Pseudomonas aeruginosa PA0494 (Probable acyl-CoA carboxylase subunit) [Q9I624]

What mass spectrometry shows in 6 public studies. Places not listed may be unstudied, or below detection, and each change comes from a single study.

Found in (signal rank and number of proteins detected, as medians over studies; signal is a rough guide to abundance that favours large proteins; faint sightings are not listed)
cultured cells (Pseudomonas aeruginosa with Pseudomonas phage WCHPA-P1); rank 630 of 3400 (1 study)
cultured cells (Pseudomonas aeruginosa with Pseudomonas phage phiKZ); rank 1400 of 3300 (1 study)
cultured cells; rank 1400 of 3300 (5 studies, 1300 to 1800)